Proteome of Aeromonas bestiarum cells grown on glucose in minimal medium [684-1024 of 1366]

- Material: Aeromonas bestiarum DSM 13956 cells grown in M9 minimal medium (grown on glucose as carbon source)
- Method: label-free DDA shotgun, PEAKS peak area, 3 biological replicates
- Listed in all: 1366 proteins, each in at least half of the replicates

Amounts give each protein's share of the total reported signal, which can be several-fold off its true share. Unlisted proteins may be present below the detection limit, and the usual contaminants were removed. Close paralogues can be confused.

| gene | protein name | abundance (ppm) | found in |
| --- | --- | --- | --- |
| asnB | Asparagine synthase B | 79 | 3/3 |
| CK910_07195 | Cytochrome b | 79 | 3/3 |
| CK910_20170 | LacI/PurR family transcriptional regulator | 78 | 3/3 |
| CK910_05160 | Adenylyl-sulfate kinase | 77 | 3/3 |
| CK910_15905 | DUF4250 domain-containing protein | 77 | 3/3 |
| CK910_06780 | Uncharacterized protein | 77 | 3/3 |
| CK910_04770 | Probable chromosome-partitioning protein ParB | 76 | 3/3 |
| CK910_13775 | Uncharacterized protein | 76 | 3/3 |
| lptC | Lipopolysaccharide export system protein LptC | 76 | 3/3 |
| CK910_15520 | Oxoglutarate dehydrogenase (succinyl-transferring) | 76 | 3/3 |
| CK910_08670 | Cyclic diguanosine monophosphate-binding protein | 76 | 3/3 |
| CK910_12630 | ABC transporter substrate-binding protein | 76 | 3/3 |
| CK910_03645 | Membrane assembly protein AsmA | 76 | 3/3 |
| CK910_17035 | Uncharacterized protein | 75 | 3/3 |
| CK910_19465 | UDP-N-acetyl-D-mannosamine dehydrogenase | 75 | 3/3 |
| CK910_06465 | D D-heptose 1 7-bisphosphate phosphatase | 74 | 3/3 |
| CK910_20100 | Class II glutamine amidotransferase | 74 | 3/3 |
| CK910_11850 | Beta-ketoacyl-ACP synthase III | 73 | 3/3 |
| cysD | Sulfate adenylyltransferase subunit 2 | 73 | 3/3 |
| CK910_00230 | Adenine permease PurP | 73 | 3/3 |
| CK910_12430 | Threonylcarbamoyl-AMP synthase | 73 | 3/3 |
| trpB | Tryptophan synthase beta chain | 73 | 2/3 |
| dksA | RNA polymerase-binding transcription factor DksA | 72 | 2/3 |
| CK910_19060 | Ancillary SecYEG translocon subunit | 71 | 3/3 |
| CK910_20210 | Autotransporter assembly factor TamA | 71 | 3/3 |
| CK910_08975 | Putative glucose-6-phosphate 1-epimerase | 71 | 3/3 |
| CK910_04925 | Cytosine deaminase | 70 | 3/3 |
| selU | tRNA 2-selenouridine synthase | 69 | 3/3 |
| CK910_19685 | DeoR/GlpR family transcriptional regulator | 69 | 3/3 |
| infC | Translation initiation factor IF-3 | 69 | 3/3 |
| CK910_06135 | Phosphatidylserine decarboxylase | 69 | 3/3 |
| CK910_07375 | Quinolinate phosphoribosyltransferase [decarboxylating] | 69 | 3/3 |
| arnA | Bifunctional polymyxin resistance protein ArnA | 68 | 3/3 |
| CK910_12620 | Uncharacterized protein | 68 | 3/3 |
| rpsN | 30S ribosomal protein S14 | 68 | 3/3 |
| CK910_09270 | Uncharacterized protein | 68 | 3/3 |
| CK910_19555 | Putative beta-barrel assembly-enhancing protease | 68 | 3/3 |
| rimM | Ribosome maturation factor RimM | 68 | 2/3 |
| glpC | Anaerobic glycerol-3-phosphate dehydrogenase subunit C | 68 | 3/3 |
| proQ | RNA chaperone ProQ | 67 | 3/3 |
| rpoB | DNA-directed RNA polymerase subunit beta | 67 | 3/3 |
| pflA | Pyruvate formate-lyase-activating enzyme | 67 | 2/3 |
| CK910_03820 | Carbohydrate kinase | 66 | 3/3 |
| CK910_02125 | General secretion pathway protein N | 66 | 3/3 |
| CK910_14825 | UPF0145 protein CK910_14825 | 66 | 3/3 |
| CK910_03615 | 2-dehydro-3-deoxy-phosphogluconate aldolase | 65 | 3/3 |
| CK910_06265 | Uncharacterized protein | 65 | 3/3 |
| rpoD | RNA polymerase sigma factor RpoD | 65 | 3/3 |
| murA | UDP-N-acetylglucosamine 1-carboxyvinyltransferase | 65 | 2/3 |
| dsrH | Sulfurtransferase complex subunit TusB | 65 | 3/3 |
| rpmE2 | 50S ribosomal protein L31 type B | 64 | 3/3 |
| prmA | Ribosomal protein L11 methyltransferase | 64 | 3/3 |
| CK910_15425 | Quercetin 2 3-dioxygenase | 64 | 3/3 |
| rplO | 50S ribosomal protein L15 | 64 | 3/3 |
| manA | Mannose-6-phosphate isomerase | 64 | 3/3 |
| folP | Dihydropteroate synthase | 64 | 3/3 |
| CK910_01695 | Transcriptional regulator | 64 | 3/3 |
| CK910_20445 | Alcohol dehydrogenase | 63 | 3/3 |
| CK910_15010 | Uncharacterized protein | 63 | 3/3 |
| msrA | Peptide methionine sulfoxide reductase MsrA | 63 | 3/3 |
| CK910_15915 | Alpha-1 4 glucan phosphorylase | 63 | 3/3 |
| CK910_04075 | Serine acetyltransferase | 62 | 3/3 |
| rbsK | Ribokinase | 62 | 3/3 |
| fabH | 3-oxoacyl-[acyl-carrier-protein] synthase 3 | 62 | 3/3 |
| rplW | 50S ribosomal protein L23 | 62 | 3/3 |
| CK910_21385 | TetR/AcrR family transcriptional regulator | 62 | 3/3 |
| leuA | 2-isopropylmalate synthase | 61 | 3/3 |
| thyA | Thymidylate synthase | 61 | 3/3 |
| rraB | Regulator of ribonuclease activity B | 61 | 3/3 |
| CK910_14910 | DUF4357 domain-containing protein | 61 | 3/3 |
| CK910_11715 | Formate dehydrogenase | 60 | 2/3 |
| CK910_13405 | Cytochrome C | 58 | 3/3 |
| CK910_14290 | Chemotaxis protein | 58 | 3/3 |
| CK910_06315 | Uncharacterized protein | 58 | 3/3 |
| rnt | Ribonuclease T | 57 | 3/3 |
| CK910_21380 | Acyl-coenzyme A dehydrogenase | 57 | 3/3 |
| minD | Cell division inhibitor MinD | 57 | 3/3 |
| bamE | Outer membrane protein assembly factor BamE | 57 | 3/3 |
| CK910_05195 | RidA family protein | 57 | 3/3 |
| CK910_10980 | Chemotaxis protein | 56 | 3/3 |
| ribB | 3 4-dihydroxy-2-butanone 4-phosphate synthase | 56 | 3/3 |
| secY | Protein translocase subunit SecY | 56 | 3/3 |
| aroK | Shikimate kinase | 56 | 3/3 |
| CK910_00720 | Neutral metalloproteinase | 56 | 3/3 |
| CK910_01405 | Uncharacterized protein | 56 | 3/3 |
| folB | 7 8-dihydroneopterin aldolase | 56 | 3/3 |
| CK910_15285 | Putative pterin-4-alpha-carbinolamine dehydratase | 56 | 3/3 |
| CK910_23310 | Glyoxalase_6 domain-containing protein | 55 | 3/3 |
| mraZ | Transcriptional regulator MraZ | 55 | 3/3 |
| CK910_19695 | Aquaporin family protein | 55 | 3/3 |
| CK910_07040 | Phospholipid-binding protein MlaC | 55 | 3/3 |
| sppA | Protease 4 | 55 | 3/3 |
| CK910_14725 | Chemotaxis protein | 55 | 2/3 |
| CK910_06645 | XRE family transcriptional regulator | 55 | 3/3 |
| CK910_07015 | UPF0307 protein CK910_07015 | 55 | 3/3 |
| CK910_18190 | Uncharacterized protein | 54 | 3/3 |
| CK910_20135 | SAM-dependent methyltransferase | 54 | 3/3 |
| nudJ | Phosphatase NudJ | 54 | 3/3 |
| CK910_23475 | Tim44 domain-containing protein | 53 | 3/3 |
| fmt | Methionyl-tRNA formyltransferase | 53 | 3/3 |
| secD | Protein translocase subunit SecD | 53 | 3/3 |
| dapB | 4-hydroxy-tetrahydrodipicolinate reductase | 53 | 3/3 |
| fghA | S-formylglutathione hydrolase | 52 | 3/3 |
| map | Methionine aminopeptidase | 52 | 3/3 |
| CK910_12680 | Peptide ABC transporter substrate-binding protein | 52 | 2/3 |
| trmB | tRNA (guanine-N(7)-)-methyltransferase | 52 | 3/3 |
| CK910_09650 | Sulfurtransferase | 52 | 3/3 |
| CK910_19675 | Glycerol-3-phosphate dehydrogenase | 52 | 3/3 |
| CK910_05355 | LPS biosynthesis glycosyltransferase | 52 | 3/3 |
| rpsI | 30S ribosomal protein S9 | 51 | 3/3 |
| CK910_03530 | Two-component system response regulator OmpR | 51 | 3/3 |
| CK910_23410 | Cysteine desulfurase-like protein | 51 | 3/3 |
| hisS | Histidine--tRNA ligase | 51 | 3/3 |
| CK910_00590 | PilZ domain-containing protein | 51 | 3/3 |
| moaC | Cyclic pyranopterin monophosphate synthase | 51 | 3/3 |
| CK910_21975 | Glutathione-dependent peroxiredoxin | 51 | 3/3 |
| CK910_17405 | Nucleotide-binding protein | 50 | 3/3 |
| CK910_19210 | Alkyl hydroperoxide reductase subunit F | 50 | 3/3 |
| CK910_04690 | ABC transporter permease | 50 | 3/3 |
| rpoE | RNA polymerase sigma factor | 50 | 3/3 |
| hycE | Hydrogenase 3 large subunit | 49 | 3/3 |
| hutU | Urocanate hydratase | 49 | 3/3 |
| CK910_16595 | Aminopeptidase N | 49 | 2/3 |
| ppk2 | Polyphosphate kinase 2 | 49 | 2/3 |
| CK910_00750 | dITP/XTP pyrophosphatase | 49 | 3/3 |
| CK910_10905 | ATP-dependent zinc protease | 48 | 3/3 |
| metG | Methionine--tRNA ligase | 48 | 3/3 |
| CK910_18940 | Flagellar motor protein MotB | 48 | 3/3 |
| CK910_09210 | CBS domain-containing protein | 48 | 3/3 |
| CK910_21325 | Peptide chain release factor 1 | 48 | 3/3 |
| CK910_16700 | Diacylglycerol O-acyltransferase | 47 | 3/3 |
| frdC | Fumarate reductase subunit C | 47 | 3/3 |
| CK910_07050 | Intermembrane phospholipid transport system permease protein MlaE | 47 | 3/3 |
| CK910_02975 | MFS transporter | 47 | 3/3 |
| CK910_22260 | Glutathione S-transferase | 47 | 3/3 |
| dnaJ | Chaperone protein DnaJ | 47 | 3/3 |
| CK910_10915 | DNA-binding response regulator | 47 | 3/3 |
| ribA | GTP cyclohydrolase-2 | 47 | 3/3 |
| truD | tRNA pseudouridine synthase D | 47 | 3/3 |
| CK910_14715 | Dihydroorotase | 47 | 3/3 |
| CK910_09790 | Opacity-associated protein A | 46 | 3/3 |
| panB | 3-methyl-2-oxobutanoate hydroxymethyltransferase | 46 | 3/3 |
| ccmE | Cytochrome c-type biogenesis protein CcmE | 46 | 3/3 |
| CK910_02805 | Chloramphenicol acetyltransferase | 46 | 3/3 |
| CK910_16015 | Uncharacterized protein | 46 | 3/3 |
| CK910_01000 | Transcriptional regulator | 45 | 3/3 |
| CK910_05660 | Crotonobetainyl-CoA--carnitine CoA-transferase | 45 | 3/3 |
| CK910_17860 | GNAT family N-acetyltransferase | 45 | 3/3 |
| CK910_14810 | Uncharacterized protein | 45 | 3/3 |
| ccoG | Cytochrome c oxidase accessory protein CcoG | 45 | 3/3 |
| ileS | Isoleucine--tRNA ligase | 45 | 2/3 |
| CK910_05835 | Uncharacterized protein | 45 | 3/3 |
| ubiJ | Ubiquinone biosynthesis accessory factor UbiJ | 45 | 3/3 |
| rpsD | 30S ribosomal protein S4 | 44 | 3/3 |
| CK910_11080 | Cell division protein DamX | 44 | 3/3 |
| CK910_09720 | Uncharacterized protein | 44 | 3/3 |
| CK910_09535 | MFS transporter | 43 | 3/3 |
| CK910_19610 | UPF0352 protein CK910_19610 | 43 | 3/3 |
| CK910_07065 | 3-deoxy-D-manno-octulosonate 8-phosphate phosphatase KdsC | 43 | 3/3 |
| rpmH | 50S ribosomal protein L34 | 43 | 3/3 |
| rpmG | 50S ribosomal protein L33 | 43 | 3/3 |
| torD | Chaperone protein TorD | 43 | 2/3 |
| CK910_08750 | Pyridoxal phosphate homeostasis protein | 42 | 3/3 |
| CK910_14720 | 6-carboxy-5 6 7 8-tetrahydropterin synthase | 42 | 3/3 |
| CK910_12365 | Transporter | 42 | 3/3 |
| CK910_18215 | DUF2750 domain-containing protein | 42 | 3/3 |
| degS | Outer membrane-stress sensor serine endopeptidase DegS | 41 | 3/3 |
| CK910_17610 | IPT/TIG domain/outer membrane autotransporter barrel domain-containing protein | 41 | 3/3 |
| CK910_13665 | Methyltransferase | 41 | 3/3 |
| hisI | Histidine biosynthesis bifunctional protein HisIE | 41 | 3/3 |
| orn | Oligoribonuclease | 41 | 3/3 |
| arnC | Undecaprenyl-phosphate 4-deoxy-4-formamido-L-arabinose transferase | 41 | 3/3 |
| CK910_19380 | Alpha-2-macroglobulin | 41 | 3/3 |
| CK910_02800 | Penicillin-binding protein activator LpoB | 41 | 3/3 |
| CK910_19615 | Alkaline phosphatase | 41 | 3/3 |
| CK910_01455 | Ferredoxin--NADP reductase | 40 | 3/3 |
| mnmG | tRNA uridine 5-carboxymethylaminomethyl modification enzyme MnmG | 40 | 3/3 |
| CK910_16685 | Patatin | 40 | 3/3 |
| trpC | Multifunctional fusion protein | 40 | 3/3 |
| CK910_21240 | Flagellar motor switch protein FliG | 40 | 3/3 |
| CK910_21550 | CbbBc protein | 40 | 3/3 |
| dxr | 1-deoxy-D-xylulose 5-phosphate reductoisomerase | 39 | 3/3 |
| CK910_21010 | Uncharacterized protein | 39 | 3/3 |
| CK910_21150 | Protein phosphatase CheZ | 39 | 3/3 |
| phoU | Phosphate-specific transport system accessory protein PhoU | 39 | 3/3 |
| CK910_09345 | Antibiotic biosynthesis monooxygenase | 39 | 3/3 |
| CK910_12565 | UPF0502 protein CK910_12565 | 39 | 3/3 |
| rpmI | 50S ribosomal protein L35 | 38 | 3/3 |
| CK910_23520 | Uncharacterized protein | 38 | 3/3 |
| pseI | Pseudaminic acid synthase | 38 | 3/3 |
| ubiX | Flavin prenyltransferase UbiX | 38 | 3/3 |
| CK910_15945 | DUF4442 domain-containing protein | 38 | 3/3 |
| CK910_17680 | 2 5-diketo-D-gluconic acid reductase | 38 | 3/3 |
| CK910_20335 | PTS glucose transporter subunit IIBC | 38 | 3/3 |
| CK910_13555 | Phospho-2-dehydro-3-deoxyheptonate aldolase | 37 | 2/3 |
| cmk | Cytidylate kinase | 37 | 3/3 |
| rlmM | Ribosomal RNA large subunit methyltransferase M | 37 | 2/3 |
| CK910_14705 | Uncharacterized protein | 37 | 3/3 |
| CK910_09865 | MotA/TolQ/ExbB proton channel family protein | 37 | 3/3 |
| CK910_21345 | DNA-binding response regulator | 37 | 3/3 |
| CK910_08735 | UPF0246 protein CK910_08735 | 37 | 3/3 |
| livF | High-affinity branched-chain amino acid transport ATP-binding protein | 37 | 3/3 |
| CK910_04195 | Glycosyltransferase family 2 protein | 37 | 3/3 |
| CK910_22585 | Chemotaxis protein | 37 | 3/3 |
| CK910_01115 | Chemotaxis protein | 37 | 3/3 |
| CK910_23275 | Outer membrane porin OprD family | 37 | 3/3 |
| rsmH | Ribosomal RNA small subunit methyltransferase H | 36 | 3/3 |
| rpmA | 50S ribosomal protein L27 | 36 | 3/3 |
| CK910_10265 | Maltose acetyltransferase | 36 | 3/3 |
| CK910_21120 | Chemotaxis protein CheW | 36 | 3/3 |
| CK910_09280 | YtfJ family protein | 35 | 3/3 |
| CK910_12110 | Pyrophosphate phospho-hydrolase | 35 | 3/3 |
| CK910_04625 | Valine--pyruvate transaminase | 35 | 3/3 |
| CK910_22265 | DNA-binding response regulator | 35 | 3/3 |
| rnr | Ribonuclease R | 35 | 3/3 |
| CK910_02705 | Heme biosynthesis protein HemY | 35 | 3/3 |
| CK910_20660 | Pyrimidine-specific ribonucleoside hydrolase RihA | 35 | 3/3 |
| hisC | Histidinol-phosphate aminotransferase | 35 | 3/3 |
| CK910_02080 | Met regulon regulatory protein MetJ | 34 | 2/3 |
| mnmA | tRNA-specific 2-thiouridylase MnmA | 34 | 3/3 |
| CK910_03015 | dTTP/UTP pyrophosphatase | 34 | 2/3 |
| CK910_06245 | Pteridine reductase | 34 | 3/3 |
| rne | Ribonuclease E | 34 | 2/3 |
| CK910_12625 | DUF2750 domain-containing protein | 34 | 3/3 |
| efp | Elongation factor P | 34 | 3/3 |
| pdxB | Erythronate-4-phosphate dehydrogenase | 34 | 3/3 |
| CK910_15855 | UPF0229 protein CK910_15855 | 34 | 3/3 |
| CK910_18850 | Oxygen-insensitive NADPH nitroreductase | 34 | 2/3 |
| trmJ | tRNA (cytidine/uridine-2'-O-)-methyltransferase TrmJ | 33 | 3/3 |
| aspS | Aspartate--tRNA ligase | 33 | 3/3 |
| CK910_09130 | Acyltransferase | 33 | 3/3 |
| CK910_17555 | Short-chain dehydrogenase | 33 | 3/3 |
| CK910_10630 | Succinyl-CoA synthetase subunit alpha | 33 | 3/3 |
| CK910_22500 | Uncharacterized protein | 33 | 3/3 |
| CK910_06125 | Uncharacterized protein | 32 | 3/3 |
| argS | Arginine--tRNA ligase | 32 | 3/3 |
| CK910_15925 | Thiol disulfide reductase thioredoxin | 32 | 3/3 |
| CK910_19285 | Inositol-1-monophosphatase | 32 | 3/3 |
| CK910_01120 | N-acetyltransferase | 32 | 3/3 |
| CK910_16465 | Uncharacterized protein | 31 | 3/3 |
| CK910_15560 | 30S ribosomal protein S12 methylthiotransferase accessory protein YcaO | 31 | 3/3 |
| corA | Magnesium transport protein CorA | 31 | 3/3 |
| CK910_17885 | DUF485 domain-containing protein | 31 | 3/3 |
| CK910_12255 | Exodeoxyribonuclease III | 31 | 3/3 |
| CK910_19585 | ABC transporter ATP-binding protein | 31 | 3/3 |
| CK910_00055 | Uncharacterized protein | 31 | 2/3 |
| CK910_02510 | Glutathione S-transferase | 31 | 3/3 |
| CK910_19505 | ABC transporter | 31 | 3/3 |
| CK910_18920 | Methanol dehydrogenase | 30 | 3/3 |
| lpxB | Lipid-A-disaccharide synthase | 30 | 3/3 |
| CK910_00610 | Ribonuclease | 30 | 3/3 |
| CK910_20330 | Beta-N-acetylhexosaminidase | 30 | 3/3 |
| CK910_19570 | Structural protein MipA | 30 | 3/3 |
| hemH | Ferrochelatase | 30 | 3/3 |
| ettA | Energy-dependent translational throttle protein EttA | 30 | 3/3 |
| CK910_01095 | NAD(+) diphosphatase | 29 | 3/3 |
| CK910_16375 | Ribonucleoside-diphosphate reductase | 29 | 2/3 |
| kbl | 2-amino-3-ketobutyrate coenzyme A ligase | 29 | 3/3 |
| CK910_16720 | Citrate synthase | 29 | 2/3 |
| CK910_10225 | Asparaginase | 29 | 3/3 |
| CK910_16185 | Condensin subunit E | 28 | 3/3 |
| aroB | 3-dehydroquinate synthase | 28 | 3/3 |
| CK910_14270 | Esterase | 28 | 2/3 |
| CK910_03115 | MSHA biogenesis protein MshI | 28 | 3/3 |
| CK910_00290 | DUF1842 domain-containing protein | 28 | 3/3 |
| aat | Leucyl/phenylalanyl-tRNA--protein transferase | 28 | 3/3 |
| CK910_21115 | Chemotaxis protein CheW | 28 | 3/3 |
| phoB | Phosphate regulon transcriptional regulatory protein PhoB | 28 | 3/3 |
| CK910_11130 | Succinyldiaminopimelate aminotransferase | 28 | 3/3 |
| CK910_13710 | Membrane fusion protein (MFP) family protein | 28 | 3/3 |
| rbfA | Ribosome-binding factor A | 27 | 3/3 |
| pepT | Peptidase T | 27 | 2/3 |
| CK910_07800 | Porin OmpA | 27 | 3/3 |
| CK910_13615 | Uncharacterized protein | 26 | 3/3 |
| CK910_09500 | HlyD_D23 domain-containing protein | 26 | 3/3 |
| CK910_02515 | NADH-dependent alcohol dehydrogenase | 26 | 3/3 |
| CK910_19170 | Sulfurtransferase | 26 | 3/3 |
| CK910_17455 | Riboflavin synthase | 26 | 3/3 |
| CK910_17300 | RNA polymerase sigma factor | 25 | 3/3 |
| CK910_15975 | DUF429 domain-containing protein | 25 | 3/3 |
| CK910_09495 | Uncharacterized protein | 25 | 3/3 |
| gmk | Guanylate kinase | 25 | 2/3 |
| CK910_09595 | Chemotaxis protein CheV | 25 | 2/3 |
| CK910_16365 | Membrane-bound lytic murein transglycosylase A | 25 | 3/3 |
| icmF | Type VI secretion system membrane subunit TssM | 25 | 3/3 |
| lpxA | Acyl-[acyl-carrier-protein]--UDP-N-acetylglucosamine O-acyltransferase | 25 | 3/3 |
| rsmG | Ribosomal RNA small subunit methyltransferase G | 25 | 3/3 |
| CK910_12730 | Flagellar hook protein FlgE | 25 | 3/3 |
| CK910_15070 | Type VI secretion system-associated protein TagO | 25 | 3/3 |
| CK910_03840 | Aspartate aminotransferase family protein | 25 | 2/3 |
| CK910_03105 | MSHA biogenesis protein MshJ | 25 | 3/3 |
| CK910_00370 | N-acetylmuramoyl-L-alanine amidase | 24 | 3/3 |
| CK910_12340 | Secretion protein | 24 | 3/3 |
| CK910_00905 | DUF1456 domain-containing protein | 23 | 2/3 |
| CK910_00885 | Nucleoside triphosphate pyrophosphohydrolase | 23 | 3/3 |
| ubiD | 3-octaprenyl-4-hydroxybenzoate carboxy-lyase | 23 | 3/3 |
| pssA | Phosphatidylserine synthase | 23 | 3/3 |
| CK910_07835 | General secretion pathway protein GspB | 23 | 3/3 |
| CK910_04980 | Oligopeptidase A | 23 | 2/3 |
| CK910_00115 | Iron-regulated protein | 23 | 3/3 |
| CK910_11415 | Ribosomal RNA small subunit methyltransferase E | 23 | 3/3 |
| CK910_19250 | YecA family protein | 22 | 3/3 |
| CK910_11030 | Chemotaxis protein | 22 | 3/3 |
| rimK | Probable alpha-L-glutamate ligase | 22 | 3/3 |
| CK910_13060 | Two-component system response regulator UvrY | 22 | 2/3 |
| purT | Formate-dependent phosphoribosylglycinamide formyltransferase | 22 | 3/3 |
| CK910_10260 | Putative NAD(P)H nitroreductase | 22 | 3/3 |
| CK910_22640 | BolA family transcriptional regulator | 21 | 3/3 |
| CK910_05100 | Transcriptional repressor PurR | 21 | 3/3 |
| CK910_14215 | Dipeptidase | 21 | 3/3 |
| CK910_15245 | Peptide ABC transporter substrate-binding protein SapA | 21 | 2/3 |
| CK910_09070 | Transporter | 21 | 3/3 |
| CK910_07425 | Methyl-accepting chemotaxis protein | 21 | 3/3 |
| CK910_19515 | Histidine/lysine/arginine/ornithine ABC transporter ATP-binding protein | 21 | 2/3 |
| CK910_07010 | Carboxypeptidase | 21 | 3/3 |
| accD | Acetyl-coenzyme A carboxylase carboxyl transferase subunit beta | 21 | 3/3 |
| glyS | Glycine--tRNA ligase beta subunit | 20 | 3/3 |
| CK910_15360 | Exodeoxyribonuclease I | 20 | 3/3 |
| CK910_20620 | Hyaluronidase | 20 | 2/3 |
| nqrB | Na(+)-translocating NADH-quinone reductase subunit B | 20 | 3/3 |
| mreB | Cell shape-determining protein MreB | 20 | 3/3 |
| CK910_09890 | ABC transporter substrate-binding protein | 20 | 3/3 |
| CK910_00595 | Thiamine-binding periplasmic protein | 20 | 3/3 |
| pdxY | Pyridoxal kinase PdxY | 20 | 3/3 |
| CK910_20400 | Alpha-L-glutamate ligase-like protein | 20 | 3/3 |
| fliO | Flagellar protein | 20 | 3/3 |
| CK910_13755 | Putative phosphoenolpyruvate synthase regulatory protein | 20 | 2/3 |
| trmD | tRNA (guanine-N(1)-)-methyltransferase | 20 | 3/3 |
| CK910_11400 | UPF0301 protein CK910_11400 | 20 | 3/3 |
| topA | DNA topoisomerase 1 | 20 | 3/3 |
| tgt | Queuine tRNA-ribosyltransferase | 19 | 3/3 |
| CK910_22040 | Transcriptional regulator | 19 | 3/3 |
| CK910_10835 | Isochorismatase | 19 | 3/3 |
| CK910_04765 | ParA family protein | 19 | 3/3 |
| CK910_01205 | DNA mismatch repair protein MutT | 19 | 3/3 |
| CK910_10360 | Uncharacterized protein | 19 | 2/3 |
| hscA | Chaperone protein HscA homolog | 19 | 3/3 |
| murD | UDP-N-acetylmuramoylalanine--D-glutamate ligase | 19 | 3/3 |
| mmsB | 3-hydroxyisobutyrate dehydrogenase | 19 | 3/3 |
| CK910_09670 | Alpha/beta hydrolase | 19 | 2/3 |
| CK910_10235 | Glyceraldehyde-3-phosphate dehydrogenase | 19 | 2/3 |